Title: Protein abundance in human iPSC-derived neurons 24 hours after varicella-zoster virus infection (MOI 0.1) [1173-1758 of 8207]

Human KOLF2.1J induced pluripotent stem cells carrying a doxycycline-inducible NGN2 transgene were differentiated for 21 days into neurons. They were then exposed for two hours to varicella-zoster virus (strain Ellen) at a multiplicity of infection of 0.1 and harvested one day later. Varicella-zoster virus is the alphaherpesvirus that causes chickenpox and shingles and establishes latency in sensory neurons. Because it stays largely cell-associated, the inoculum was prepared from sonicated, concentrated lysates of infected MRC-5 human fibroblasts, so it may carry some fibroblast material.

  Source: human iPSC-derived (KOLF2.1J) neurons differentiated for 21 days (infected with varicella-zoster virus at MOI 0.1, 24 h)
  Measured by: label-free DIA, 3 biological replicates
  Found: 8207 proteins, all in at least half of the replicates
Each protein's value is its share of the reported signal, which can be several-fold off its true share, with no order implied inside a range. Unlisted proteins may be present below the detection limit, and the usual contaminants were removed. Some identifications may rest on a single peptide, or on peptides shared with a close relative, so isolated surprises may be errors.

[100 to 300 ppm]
UBE2K (Ubiquitin-conjugating enzyme E2 K).

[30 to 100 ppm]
AARSD1 (Alanyl-tRNA editing protein Aarsd1); ABHD12 (Lysophosphatidylserine lipase ABHD12); ABHD16A (Phosphatidylserine lipase ABHD16A); ABI2/ABI1 (Abl interactor 2); ABR (Active breakpoint cluster region-related protein); ABRACL (Costars family protein ABRACL); ACAA2 (3-ketoacyl-CoA thiolase, mitochondrial); ACACA (Acetyl-CoA carboxylase 1); ACAD8 (Isobutyryl-CoA dehydrogenase, mitochondrial); ACIN1 (Apoptotic chromatin condensation inducer in the nucleus); ACOT13 (Acyl-coenzyme A thioesterase 13); ACOT9 (Acyl-coenzyme A thioesterase 9, mitochondrial); ACP2 (Lysosomal acid phosphatase).
ACTL6A (Actin-like protein 6A); ACTL6B (Actin-like protein 6B); ACTN1 (Alpha-actinin-1); ACTR10 (Actin-related protein 10); ACYP1 (Acylphosphatase-1); ADAM11 (Disintegrin and metalloproteinase domain-containing protein 11); ADAR (Double-stranded RNA-specific adenosine deaminase); ADGRG1 (Adhesion G-protein coupled receptor G1); ADO (2-aminoethanethiol dioxygenase); AFAP1 (Actin filament-associated protein 1); AFDN (Afadin); AFG3L2 (Mitochondrial inner membrane m-AAA protease component AFG3L2); AGAP3 (Arf-GAP with GTPase, ANK repeat and PH domain-containing protein 3).
AGPS (Alkyldihydroxyacetonephosphate synthase, peroxisomal); AHCYL2 (Adenosylhomocysteinase 3); AHNAK2 (Protein AHNAK2); AIDA (Axin interactor, dorsalization-associated protein); AIMP1 (Aminoacyl tRNA synthase complex-interacting multifunctional protein 1); AIP (AH receptor-interacting protein); ALDH18A1 (Delta-1-pyrroline-5-carboxylate synthase); ALDH1B1 (Aldehyde dehydrogenase X, mitochondrial); ALDH3A2 (Aldehyde dehydrogenase family 3 member A2); ALDH6A1 (Methylmalonate-semialdehyde/malonate-semialdehyde dehydrogenase [acylating], mitochondrial); ALDH9A1 (4-trimethylaminobutyraldehyde dehydrogenase); AMPH (Amphiphysin); AP1S1/AP1S3/AP1S2 (AP-1 complex subunit sigma-1A).
AP3B1/AP3B2 (AP-3 complex subunit beta-1); AP3M1 (AP-3 complex subunit mu-1); APOO (MICOS complex subunit MIC26); APP (Amyloid-beta precursor protein); ARHGAP1 (Rho GTPase-activating protein 1); ARHGAP22 (Rho GTPase-activating protein 22); ARHGAP35 (Rho GTPase-activating protein 35); ARHGEF7 (Rho guanine nucleotide exchange factor 7); ARL1 (ADP-ribosylation factor-like protein 1); ARL6IP1 (ADP-ribosylation factor-like protein 6-interacting protein 1); ARMCX3 (Armadillo repeat-containing X-linked protein 3); ARPC5L (Actin-related protein 2/3 complex subunit 5-like protein); ARR3 (Arrestin-C).
ARRB1 (Beta-arrestin-1); ATAD3A (ATPase family AAA domain-containing protein 3A); ATCAY (Caytaxin); ATP1A1 (Sodium/potassium-transporting ATPase subunit alpha-1); ATP1B2 (Sodium/potassium-transporting ATPase subunit beta-2); ATP5F1E/ATP5F1EP2 (ATP synthase F(1) complex subunit epsilon, mitochondrial); ATP5MK (ATP synthase F(0) complex subunit k, mitochondrial); ATP5PD (ATP synthase peripheral stalk subunit d, mitochondrial); ATP6V1G2 (V-type proton ATPase subunit G 2); ATXN2L (Ataxin-2-like protein); BAG6 (Large proline-rich protein BAG6); BANF1 (Barrier-to-autointegration factor); BCAT2 (Branched-chain-amino-acid aminotransferase, mitochondrial).
BCLAF1 (Bcl-2-associated transcription factor 1); BCR (Breakpoint cluster region protein); BIN1 (Myc box-dependent-interacting protein 1); BOLA2 (BolA-like protein 2); BPGM (Bisphosphoglycerate mutase); BPHL (Serine hydrolase BPHL); BPNT1 (3'(2'),5'-bisphosphate nucleotidase 1); BRSK2/BRSK1 (Serine/threonine-protein kinase BRSK2); BSCL2 (Seipin); BUB3 (Mitotic checkpoint protein BUB3); BUD31 (Protein BUD31 homolog); CACNA2D1 (Voltage-dependent calcium channel subunit alpha-2/delta-1); CACNB1/CACNB4 (Voltage-dependent L-type calcium channel subunit beta-1).
CAD (Multifunctional protein CAD); CADM2 (Cell adhesion molecule 2); CADM4 (Cell adhesion molecule 4); CALB1 (Calbindin); CALU (Calumenin); CAPN2 (Calpain-2 catalytic subunit); CAPRIN1 (Caprin-1); CASP6 (Caspase-6); CASTOR2 (Cytosolic arginine sensor for mTORC1 subunit 2); CAT (Catalase); CBX1 (Chromobox protein homolog 1); CCDC124 (Coiled-coil domain-containing protein 124); CCDC39 (Coiled-coil domain-containing protein 39).
CD47 (Leukocyte surface antigen CD47); CD81 (CD81 antigen); CDC37 (Hsp90 co-chaperone Cdc37); CDC42BPB (Serine/threonine-protein kinase MRCK beta); CDV3 (Protein CDV3 homolog); CELF1 (CUGBP Elav-like family member 1); CHMP2A (Charged multivesicular body protein 2a); CHMP4C/CHMP4B (Charged multivesicular body protein 4c); CHORDC1 (Cysteine and histidine-rich domain-containing protein 1); CIAO1 (Probable cytosolic iron-sulfur protein assembly protein CIAO1); CLPTM1 (Putative lipid scramblase CLPTM1); CNBP (CCHC-type zinc finger nucleic acid binding protein); CNTN2 (Contactin-2).
CNTNAP1 (Contactin-associated protein 1); COPE (Coatomer subunit epsilon); COPS5 (COP9 signalosome complex subunit 5); COPS7B (COP9 signalosome complex subunit 7b); CORO2A (Coronin-2A); CPSF6 (Cleavage and polyadenylation specificity factor subunit 6); CPSF7 (Cleavage and polyadenylation specificity factor subunit 7); CRACD (Capping protein-inhibiting regulator of actin dynamics); CRAT (Carnitine O-acetyltransferase); CRKL (Crk-like protein); CSNK1A1L/CSNK1A1 (Casein kinase I isoform alpha-like); CSNK1D/CSNK1E (Casein kinase I isoform delta); CSNK2A2 (Casein kinase II subunit alpha').
CTBP2 (C-terminal-binding protein 2); CTPS2 (CTP synthase 2); CUL4B (Cullin-4B); CUL5 (Cullin-5); CYB5B (Cytochrome b5 type B); CYB5R1 (NADH-cytochrome b5 reductase 1); DAAM1 (Disheveled-associated activator of morphogenesis 1); DAZAP1 (DAZ-associated protein 1); DCTN2 (Dynactin subunit 2); DCTN3 (Dynactin subunit 3); DCTN5 (Dynactin subunit 5); DCTN6 (Dynactin subunit 6); DCXR (L-xylulose reductase).
DDX19A/DDX19B (ATP-dependent RNA helicase DDX19A); DDX39A (ATP-dependent RNA helicase DDX39A); DEK (Protein DEK); DHRS7 (Dehydrogenase/reductase SDR family member 7); DHX30 (ATP-dependent RNA helicase DHX30); DIABLO (Diablo IAP-binding mitochondrial protein); DIP2B (Disco-interacting protein 2 homolog B); DIRAS2 (GTP-binding protein Di-Ras2); DLG3 (Disks large homolog 3); DLGAP4 (Disks large-associated protein 4); DNAJA3 (DnaJ homolog subfamily A member 3, mitochondrial); DNAJB1 (DnaJ homolog subfamily B member 1); DNAJC11 (DnaJ homolog subfamily C member 11).
DNAJC6 (Auxilin); DPM1 (Dolichol-phosphate mannosyltransferase subunit 1); DRAP1 (Dr1-associated corepressor); DUSP3 (Dual specificity protein phosphatase 3); DYNC1I1 (Cytoplasmic dynein 1 intermediate chain 1); DYNLT1 (Dynein light chain Tctex-type 1); ECI1 (Enoyl-CoA delta isomerase 1, mitochondrial); EDC4 (Enhancer of mRNA-decapping protein 4); EDF1 (Endothelial differentiation-related factor 1); EEF1E1 (Eukaryotic translation elongation factor 1 epsilon-1); EFTUD2 (116 kDa U5 small nuclear ribonucleoprotein component); EIF2B1 (Translation initiation factor eIF2B subunit alpha); EIF2B5 (Translation initiation factor eIF2B subunit epsilon).
EIF2S2 (Eukaryotic translation initiation factor 2 subunit 2); EIF3D (Eukaryotic translation initiation factor 3 subunit D); EIF3F (Eukaryotic translation initiation factor 3 subunit F); EIF3H (Eukaryotic translation initiation factor 3 subunit H); EIF3I (Eukaryotic translation initiation factor 3 subunit I); EIF3L (Eukaryotic translation initiation factor 3 subunit L); EIF3M (Eukaryotic translation initiation factor 3 subunit M); EIF4G1 (Eukaryotic translation initiation factor 4 gamma 1); EIF6 (Eukaryotic translation initiation factor 6); ELMOD2 (ELMO domain-containing protein 2); EMC1 (ER membrane protein complex subunit 1); ENAH (Protein enabled homolog); EPHB2 (Ephrin type-B receptor 2).
EPHX1 (Epoxide hydrolase 1); EPM2AIP1 (EPM2A-interacting protein 1); ERC1 (ELKS/Rab6-interacting/CAST family member 1); ERLIN2 (Erlin-2); ESYT1 (Extended synaptotagmin-1); ETHE1 (Persulfide dioxygenase ETHE1, mitochondrial); EXOC4 (Exocyst complex component 4); FADS2 (Acyl-CoA 6-desaturase); FAF2 (FAS-associated factor 2); FAM162A (Protein FAM162A); FAM169A (Soluble lamin-associated protein of 75 kDa); FAM171A2 (Protein FAM171A2); FARP1 (FERM, ARHGEF and pleckstrin domain-containing protein 1).
FBL (rRNA 2'-O-methyltransferase fibrillarin); FBXL20/FBXL2 (F-box/LRR-repeat protein 20); FGD4 (FYVE, RhoGEF and PH domain-containing protein 4); FGF13 (Fibroblast growth factor 13); FKBP1A (Peptidyl-prolyl cis-trans isomerase FKBP1A); FKBP2 (Peptidyl-prolyl cis-trans isomerase FKBP2); FLII (Protein flightless-1 homolog); FLNC (Filamin-C); FLOT1 (Flotillin-1); FLOT2 (Flotillin-2); FMNL2 (Formin-like protein 2); FMR1 (Fragile X messenger ribonucleoprotein 1); FNBP1L (Formin-binding protein 1-like).
FUBP1 (Far upstream element-binding protein 1); FUCA1 (Tissue alpha-L-fucosidase); G3BP1 (Ras GTPase-activating protein-binding protein 1); GABARAP/GABARAPL2/GABARAPL1 (Gamma-aminobutyric acid receptor-associated protein); GAMT (Guanidinoacetate N-methyltransferase); GAPVD1 (GTPase-activating protein and VPS9 domain-containing protein 1); GATD1 (Glutamine amidotransferase-like class 1 domain-containing protein 1); GDPD1 (Lysophospholipase D GDPD1); GFUS (GDP-L-fucose synthase); GGCT (Gamma-glutamylcyclotransferase); GGH (Gamma-glutamyl hydrolase); GLG1 (Golgi apparatus protein 1); GMFB (Glia maturation factor beta).
GMPS (GMP synthase [glutamine-hydrolyzing]); GNA11 (Guanine nucleotide-binding protein subunit alpha-11); GPAA1 (GPI-anchor transamidase component GPAA1); GPD1L (Glycerol-3-phosphate dehydrogenase 1-like protein); GPRIN1 (G protein-regulated inducer of neurite outgrowth 1); GPSM1 (G-protein-signaling modulator 1); GRIPAP1 (GRIP1-associated protein 1); GSDME (Gasdermin-E); GSPT2 (Eukaryotic peptide chain release factor GTP-binding subunit ERF3B); GSTA4 (Glutathione S-transferase A4); GTF2I (General transcription factor II-I); GTPBP1 (GTP-binding protein 1); GUK1 (Guanylate kinase).
HADH (Hydroxyacyl-coenzyme A dehydrogenase, mitochondrial); HDAC6 (Protein deacetylase HDAC6); HECTD4 (Probable E3 ubiquitin-protein ligase HECTD4); HGS (Hepatocyte growth factor-regulated tyrosine kinase substrate); HIBCH (3-hydroxyisobutyryl-CoA hydrolase, mitochondrial); HINT3 (Adenosine 5'-monophosphoramidase HINT3); HM13 (Signal peptide peptidase); HMGA2 (High mobility group protein HMGI-C); HNRNPF (Heterogeneous nuclear ribonucleoprotein F); HSPA13 (Heat shock 70 kDa protein 13); HSPA4L (Heat shock 70 kDa protein 4L); IDH3A (Isocitrate dehydrogenase [NAD] subunit alpha, mitochondrial); IDI1 (Isopentenyl-diphosphate Delta-isomerase 1).
IFT27 (Intraflagellar transport protein 27 homolog); IGLON5 (IgLON family member 5); IGSF3 (Immunoglobulin superfamily member 3); INPP4A (Inositol polyphosphate-4-phosphatase type I A); INPP5F (Phosphatidylinositide phosphatase SAC2); INS/INS-IGF2 (Insulin); ISLR2 (Immunoglobulin superfamily containing leucine-rich repeat protein 2); IST1 (IST1 homolog); ITPA (Inosine triphosphate pyrophosphatase); IVD (Isovaleryl-CoA dehydrogenase, mitochondrial); KATNAL1 (Katanin p60 ATPase-containing subunit A-like 1); KCTD16/KCTD12 (BTB/POZ domain-containing protein KCTD16); KHSRP (Far upstream element-binding protein 2).
KIF1A (Kinesin-like protein KIF1A); KIF21B (Kinesin-like protein KIF21B); KIF3A (Kinesin-like protein KIF3A); KPNA2 (Importin subunit alpha-1); KPNA4 (Importin subunit alpha-3); KYAT3 (Kynurenine--oxoglutarate transaminase 3); LAMP2 (Lysosome-associated membrane glycoprotein 2); LAP3 (Cytosol aminopeptidase); LGALS3BP (Galectin-3-binding protein); LIN28B (Protein lin-28 homolog B); LIN7C (Protein lin-7 homolog C); LINGO1 (Leucine-rich repeat and immunoglobulin-like domain-containing nogo receptor-interacting protein 1); LNPK (Endoplasmic reticulum junction formation protein lunapark).
LRP1 (Prolow-density lipoprotein receptor-related protein 1); LRRC4B (Leucine-rich repeat-containing protein 4B); LRRC57 (Leucine-rich repeat-containing protein 57); LSM12 (Protein LSM12); LSM14B (Protein LSM14 homolog B); LSM3 (U6 snRNA-associated Sm-like protein LSm3); LSM6 (U6 snRNA-associated Sm-like protein LSm6); LSM8 (U6 snRNA-associated Sm-like protein LSm8); LTA4H (Leukotriene A-4 hydrolase); LUC7L (Putative RNA-binding protein Luc7-like 1); LUC7L3 (Luc7-like protein 3); MACF1 (Microtubule-actin cross-linking factor 1, isoforms 1/2/3/4/5); MACROD1 (ADP-ribose glycohydrolase MACROD1).
MAGED2 (Melanoma-associated antigen D2); MAIP1 (m-AAA protease-interacting protein 1, mitochondrial); MAN2C1 (Alpha-mannosidase 2C1); MAP2K1 (Dual specificity mitogen-activated protein kinase kinase 1); MAPK3 (Mitogen-activated protein kinase 3); MARK1 (Serine/threonine-protein kinase MARK1); MARK3 (MAP/microtubule affinity-regulating kinase 3); MAT2A (S-adenosylmethionine synthase isoform type-2); ME1 (NADP-dependent malic enzyme); MEAK7 (MTOR-associated protein MEAK7); MECP2 (Methyl-CpG-binding protein 2); MFN2 (Mitofusin-2); MICAL1 ([F-actin]-monooxygenase MICAL1).
MINDY3 (Ubiquitin carboxyl-terminal hydrolase MINDY-3); MLEC (Malectin); MMS19 (MMS19 nucleotide excision repair protein homolog); MMUT (Methylmalonyl-CoA mutase, mitochondrial); MOGS (Mannosyl-oligosaccharide glucosidase); MPP2 (MAGUK p55 subfamily member 2); MPST (3-mercaptopyruvate sulfurtransferase); MPZL1 (Myelin protein zero-like protein 1); MRPL58 (Large ribosomal subunit protein mL62); MRPS11 (Small ribosomal subunit protein uS11m); MSMO1 (Methylsterol monooxygenase 1); MT-ND1 (NADH-ubiquinone oxidoreductase chain 1); MTCH1 (Mitochondrial carrier homolog 1).
MTCL3 (Microtubule cross-linking factor 3); MTHFD1L (Monofunctional C1-tetrahydrofolate synthase, mitochondrial); MTX2 (Metaxin-2); MVK (Mevalonate kinase); MYDGF (Myeloid-derived growth factor); MYL6 (Myosin light polypeptide 6); MYO1C (Unconventional myosin-Ic); MYO3B (Myosin-IIIb); NAA15 (N-alpha-acetyltransferase 15, NatA auxiliary subunit); NAE1 (NEDD8-activating enzyme E1 regulatory subunit); NAV1 (Neuron navigator 1); NAXD (ATP-dependent (S)-NAD(P)H-hydrate dehydratase); NBEA (Neurobeachin).
NCALD (Neurocalcin-delta); NCBP1 (Nuclear cap-binding protein subunit 1); NCLN (BOS complex subunit NCLN); NCOA5 (Nuclear receptor coactivator 5); NDRG3 (Protein NDRG3); NDUFA10 (NADH dehydrogenase [ubiquinone] 1 alpha subcomplex subunit 10, mitochondrial); NDUFA11 (NADH dehydrogenase [ubiquinone] 1 alpha subcomplex subunit 11); NDUFA12 (NADH dehydrogenase [ubiquinone] 1 alpha subcomplex subunit 12); NDUFA2 (NADH dehydrogenase [ubiquinone] 1 alpha subcomplex subunit 2); NDUFA5 (NADH dehydrogenase [ubiquinone] 1 alpha subcomplex subunit 5); NDUFAF3 (NADH dehydrogenase [ubiquinone] 1 alpha subcomplex assembly factor 3); NDUFB4 (NADH dehydrogenase [ubiquinone] 1 beta subcomplex subunit 4); NDUFB6 (NADH dehydrogenase [ubiquinone] 1 beta subcomplex subunit 6).
NDUFS5 (NADH dehydrogenase [ubiquinone] iron-sulfur protein 5); NECTIN1 (Nectin-1); NIF3L1 (NIF3-like protein 1); NIT1 (Deaminated glutathione amidase); NLGN2 (Neuroligin-2); NLN (Neurolysin, mitochondrial); NOMO3/NOMO2/NOMO1 (BOS complex subunit NOMO3); NOP56 (Nucleolar protein 56); NOVA2 (RNA-binding protein Nova-2); NPLOC4 (Nuclear protein localization protein 4 homolog); NRBP1 (Nuclear receptor-binding protein); NRP1 (Neuropilin-1); NRXN2 (Neurexin-2).
NT5DC2 (5'-nucleotidase domain-containing protein 2); NTM (Neurotrimin); NUBP1 (Cytosolic Fe-S cluster assembly factor NUBP1); NUBP2 (Cytosolic Fe-S cluster assembly factor NUBP2); NUCKS1 (Nuclear ubiquitous casein and cyclin-dependent kinase substrate 1); NUDCD3 (NudC domain-containing protein 3); NUDT11/NUDT4B/NUDT4/… (Diphosphoinositol polyphosphate phosphohydrolase 3-beta); NUDT16L1 (Tudor-interacting repair regulator protein); NUDT5 (ADP-sugar pyrophosphatase); NUMBL (Numb-like protein); NUP210 (Nuclear pore membrane glycoprotein 210); NXN (Nucleoredoxin); OGT (UDP-N-acetylglucosamine--peptide N-acetylglucosaminyltransferase 110 kDa subunit).
ONECUT2/ONECUT3/ONECUT1 (One cut domain family member 2); OSBP (Oxysterol-binding protein 1); OSTC (Oligosaccharyltransferase complex subunit OSTC); PACSIN2 (Protein kinase C and casein kinase substrate in neurons protein 2); PAIP1 (Polyadenylate-binding protein-interacting protein 1); PAK3 (Serine/threonine-protein kinase PAK 3); PALM (Paralemmin-1); PANK4 (4'-phosphopantetheine phosphatase); PAPSS1 (Bifunctional 3'-phosphoadenosine 5'-phosphosulfate synthase 1); PBDC1 (Protein PBDC1); PCBP4 (Poly(rC)-binding protein 4); PCCA (Propionyl-CoA carboxylase alpha chain, mitochondrial); PCCB (Propionyl-CoA carboxylase beta chain, mitochondrial).
PCYT2 (Ethanolamine-phosphate cytidylyltransferase); PDXK (Pyridoxal kinase); PFAS (Phosphoribosylformylglycinamidine synthase); PGAM5 (Serine/threonine-protein phosphatase PGAM5, mitochondrial); PGM1 (Phosphoglucomutase-1); PITPNA (Phosphatidylinositol transfer protein alpha isoform); PITPNC1 (Cytoplasmic phosphatidylinositol transfer protein 1); PLAA (Phospholipase A-2-activating protein); PLCB1 (1-phosphatidylinositol 4,5-bisphosphate phosphodiesterase beta-1); PLCH1 (1-phosphatidylinositol 4,5-bisphosphate phosphodiesterase eta-1); PLEC (Plectin); PLPBP (Pyridoxal phosphate homeostasis protein); PMVK (Phosphomevalonate kinase).
PNP (Purine nucleoside phosphorylase); PPFIA3 (Liprin-alpha-3); PPID (Peptidyl-prolyl cis-trans isomerase D); PPIL3 (Peptidyl-prolyl cis-trans isomerase-like 3); PPIP5K2/PPIP5K1 (Inositol hexakisphosphate and diphosphoinositol-pentakisphosphate kinase 2); PPM1A/PPM1B (Protein phosphatase 1A); PPM1B (Protein phosphatase 1B); PPM1E (Protein phosphatase 1E); PPM1G (Protein phosphatase 1G); PPM1H (Protein phosphatase 1H); PPP1CC (Serine/threonine-protein phosphatase PP1-gamma catalytic subunit); PPP1R18 (Phostensin); PPP2R5C (Serine/threonine-protein phosphatase 2A 56 kDa regulatory subunit gamma isoform).
PPP5C (Serine/threonine-protein phosphatase 5); PRKCA (Protein kinase C alpha type); PRKCB (Protein kinase C beta type); PRKCI (Protein kinase C iota type); PRPF38A (Pre-mRNA-splicing factor 38A); PRPF8 (Pre-mRNA-processing-splicing factor 8); PRPSAP2 (Phosphoribosyl pyrophosphate synthase-associated protein 2); PRR36 (Proline-rich protein 36); PSMD5 (26S proteasome non-ATPase regulatory subunit 5); PSMD8 (26S proteasome non-ATPase regulatory subunit 8); PSMF1 (Proteasome inhibitor PI31 subunit); PTGES2 (Prostaglandin E synthase 2); PTGR1 (Prostaglandin reductase 1).
PTMS (Parathymosin); PTP4A2 (Protein tyrosine phosphatase type IVA 2); PTTG1IP (Pituitary tumor-transforming gene 1 protein-interacting protein); PYCR1 (Pyrroline-5-carboxylate reductase 1, mitochondrial); RAB12 (Ras-related protein Rab-12); RAB21 (Ras-related protein Rab-21); RAB23 (Ras-related protein Rab-23); RAB33A (Ras-related protein Rab-33A); RAB39B (Ras-related protein Rab-39B); RAB3GAP2 (Rab3 GTPase-activating protein non-catalytic subunit); RAB4A (Ras-related protein Rab-4A); RABGGTA (Geranylgeranyl transferase type-2 subunit alpha); RABL6 (Rab-like protein 6).
RAD23A/RAD23B (UV excision repair protein RAD23 homolog A); RALYL (RNA-binding Raly-like protein); RANBP6 (Ran-binding protein 6); RAP1A (Ras-related protein Rap-1A); RAPH1 (Ras-associated and pleckstrin homology domains-containing protein 1); RBBP4 (Histone-binding protein RBBP4); RBBP9 (Serine hydrolase RBBP9); RBFOX2 (RNA binding protein fox-1 homolog 2); RBM14 (RNA-binding protein 14); RBM25 (RNA-binding protein 25); RCC1 (Regulator of chromosome condensation); RCN2 (Reticulocalbin-2); RDX (Radixin).
REEP2 (Receptor expression-enhancing protein 2); RER1 (Protein RER1); RET (Proto-oncogene tyrosine-protein kinase receptor Ret); RETREG3 (Reticulophagy regulator 3); RHBDD2 (Rhomboid domain-containing protein 2); RHOC (Rho-related GTP-binding protein RhoC); RHOT1 (Mitochondrial Rho GTPase 1); RIC8B/RIC8A (Chaperone Ric-8B); RIMS1 (Regulating synaptic membrane exocytosis protein 1); RNMT (mRNA cap guanine-N(7) methyltransferase); RNPS1 (RNA-binding protein with serine-rich domain 1); ROBO1 (Roundabout homolog 1); ROGDI (Protein rogdi homolog).
RPL29 (Large ribosomal subunit protein eL29); RPL37AP8/RPL37A (Putative ribosomal protein eL43-like); RPS15 (Small ribosomal subunit protein uS19); RRAS2 (Ras-related protein R-Ras2); RSU1 (Ras suppressor protein 1); RTCA (RNA 3'-terminal phosphate cyclase); SACM1L (Phosphatidylinositol-3-phosphatase SAC1); SAE1 (SUMO-activating enzyme subunit 1); SAP18 (Histone deacetylase complex subunit SAP18); SART3 (Spliceosome associated factor 3, U4/U6 recycling protein); SBDS (Ribosome maturation protein SBDS); SCAMP1 (Secretory carrier-associated membrane protein 1); SCARB2 (Lysosome membrane protein 2).
SCFD1 (Sec1 family domain-containing protein 1); SEC11A (Signal peptidase complex catalytic subunit SEC11A); SEC11C (Signal peptidase complex catalytic subunit SEC11C); SEC24A (Protein transport protein Sec24A); SEC24C (Protein transport protein Sec24C); SEC61A2/SEC61A1 (Protein transport protein Sec61 subunit alpha isoform 2); SEC61B (Protein transport protein Sec61 subunit beta); SEC63 (Translocation protein SEC63 homolog); SEMA4D (Semaphorin-4D); SEPHS1 (Selenide, water dikinase 1); SERINC1 (Serine incorporator 1); SERPINH1 (Serpin H1); SESTD1 (SEC14 domain and spectrin repeat-containing protein 1).
SF1 (Splicing factor 1); SF3A1 (Splicing factor 3A subunit 1); SGIP1 (SH3-containing GRB2-like protein 3-interacting protein 1); SGTA (Small glutamine-rich tetratricopeptide repeat-containing protein alpha); SH3GL1/SH3GL2 (Endophilin-A2); SH3GLB1 (Endophilin-B1); SH3PXD2B (SH3 and PX domain-containing protein 2B); SHOC2 (Leucine-rich repeat protein SHOC-2); SIRT2 (NAD-dependent protein deacetylase sirtuin-2); SKP1 (S-phase kinase-associated protein 1); SLC18A3 (Vesicular acetylcholine transporter); SLC1A4 (Neutral amino acid transporter A); SMARCA2/SMARCA4 (SWI/SNF-related matrix-associated actin-dependent regulator of chromatin subfamily A member 2).
SMARCA5/SMARCA1 (SWI/SNF-related matrix-associated actin-dependent regulator of chromatin subfamily A member 5); SMARCC2 (SWI/SNF complex subunit SMARCC2); SMN1 (Survival motor neuron protein); SMU1 (WD40 repeat-containing protein SMU1); SNRNP200 (U5 small nuclear ribonucleoprotein 200 kDa helicase); SNRPA (U1 small nuclear ribonucleoprotein A); SNX1/SNX2 (Sorting nexin-1); SNX3 (Sorting nexin-3); SNX30 (Sorting nexin-30); SNX6 (Sorting nexin-6); SORD (Sorbitol dehydrogenase); SPCS3 (Signal peptidase complex subunit 3); SPTBN2 (Spectrin beta chain, non-erythrocytic 2).
SRGAP2/SRGAP2C (SLIT-ROBO Rho GTPase-activating protein 2); SRP68 (Signal recognition particle subunit SRP68); SRRT (Serrate RNA effector molecule homolog); SRSF6 (Serine/arginine-rich splicing factor 6); SRSF9 (Serine/arginine-rich splicing factor 9); SSR1 (Translocon-associated protein subunit alpha); STRIP1 (Striatin-interacting protein 1); STT3A (Dolichyl-diphosphooligosaccharide--protein glycosyltransferase subunit STT3A); STT3B (Dolichyl-diphosphooligosaccharide--protein glycosyltransferase subunit STT3B); STX12 (Syntaxin-12); STX1A (Syntaxin-1A); STX7 (Syntaxin-7); SUPT16H (FACT complex subunit SPT16).
SYNE1 (Nesprin-1); SYT7 (Synaptotagmin-7); TBC1D10B (TBC1 domain family member 10B); TBC1D24 (TBC1 domain family member 24); TCAF1 (TRPM8 channel-associated factor 1); TECR (Very-long-chain enoyl-CoA reductase); TES (Testin); TFCP2/UBP1 (Alpha-globin transcription factor CP2); TFRC (Transferrin receptor protein 1); THAP5 (THAP domain-containing protein 5); THRAP3 (Thyroid hormone receptor-associated protein 3); TIAL1/TIA1 (Nucleolysin TIAR); TIMM50 (Mitochondrial import inner membrane translocase subunit TIM50).
TLN2 (Talin-2); TM9SF2 (Transmembrane 9 superfamily member 2); TMA7 (Translation machinery-associated protein 7); TMED7 (Transmembrane emp24 domain-containing protein 7); TMEM11 (Transmembrane protein 11, mitochondrial); TMEM126A (Transmembrane protein 126A); TMEM132A (Transmembrane protein 132A); TMEM14C (Transmembrane protein 14C); TMEM163 (Transmembrane protein 163); TMEM43 (Transmembrane protein 43); TMEM65 (Transmembrane protein 65); TMSB4X (Thymosin beta-4); TMX1 (Thioredoxin-related transmembrane protein 1).
TMX4 (Thioredoxin-related transmembrane protein 4); TNKS1BP1 (182 kDa tankyrase-1-binding protein); TNPO2 (Transportin-2); TOP1 (DNA topoisomerase 1); TP53I11 (Tumor protein p53-inducible protein 11); TPD52 (Tumor protein D52); TPD52L2 (Tumor protein D54); TPM1 (Tropomyosin alpha-1 chain); TPP1 (Tripeptidyl-peptidase 1); TPP2 (Tripeptidyl-peptidase 2); TPPP (Tubulin polymerization-promoting protein); TPPP3 (Tubulin polymerization-promoting protein family member 3); TPT1 (TPT1-like protein).
TRA2A (Transformer-2 protein homolog alpha); TRIM3 (Tripartite motif-containing protein 3); TRMT10C (tRNA methyltransferase 10 homolog C); TSFM (Elongation factor Ts, mitochondrial); TSG101 (Tumor susceptibility gene 101 protein); TSN (Translin); TUBB8 (Tubulin beta-8 chain); TUT4 (Terminal uridylyltransferase 4); TXNDC5 (Thioredoxin domain-containing protein 5); UBA2 (SUMO-activating enzyme subunit 2); UBA3 (NEDD8-activating enzyme E1 catalytic subunit); UBA5 (Ubiquitin-like modifier-activating enzyme 5); UBA6 (Ubiquitin-like modifier-activating enzyme 6).
UBASH3B (Ubiquitin-associated and SH3 domain-containing protein B); UBE2D4/UBE2D1 (Ubiquitin-conjugating enzyme E2 D4); UBE2E2 (Ubiquitin-conjugating enzyme E2 E2); UBE2O ((E3-independent) E2 ubiquitin-conjugating enzyme); UBE3A (Ubiquitin-protein ligase E3A); UFD1 (Ubiquitin recognition factor in ER-associated degradation protein 1); UFM1 (Ubiquitin-fold modifier 1); UPF1 (Regulator of nonsense transcripts 1); UQCRQ (Cytochrome b-c1 complex subunit 8); USP24 (Ubiquitin carboxyl-terminal hydrolase 24); USP7 (Ubiquitin carboxyl-terminal hydrolase 7); VAC14 (Protein VAC14 homolog); VAMP2 (Vesicle-associated membrane protein 2).
VAPB (Vesicle-associated membrane protein-associated protein B/C); VCPIP1 (Deubiquitinating protein VCPIP1); VGF (Neurosecretory protein VGF); VPS25 (Vacuolar protein-sorting-associated protein 25); VPS45 (Vacuolar protein sorting-associated protein 45); VSNL1 (Visinin-like protein 1); VWA5A (von Willebrand factor A domain-containing protein 5A); WDR7 (WD repeat-containing protein 7); XPOT (Exportin-T); ZCCHC3 (Zinc finger CCHC domain-containing protein 3); ZMPSTE24 (CAAX prenyl protease 1 homolog); ZNF207 (BUB3-interacting and GLEBS motif-containing protein ZNF207); ZNF512 (Zinc finger protein 512).